## Q3UUX7 (Uncharacterized protein C4orf46 homolog) in Mus musculus

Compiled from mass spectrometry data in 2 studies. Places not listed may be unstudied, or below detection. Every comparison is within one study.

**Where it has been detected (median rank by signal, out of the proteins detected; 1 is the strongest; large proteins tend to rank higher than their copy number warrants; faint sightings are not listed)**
* embryonic fibroblasts; rank 5300 of 9000 (1 study)

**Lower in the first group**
* 200 nM halofuginone (5 h) vs untreated, in eIF2α S/S cells — mouse embryonic fibroblasts with wild-type eIF2α (S/S) — 1.8-fold (n=2)
* 200 nM halofuginone (5 h) vs untreated, in eIF2α A/A cells — mouse embryonic fibroblasts with non-phosphorylatable eIF2α (S51A, A/A) — 1.9-fold (n=2)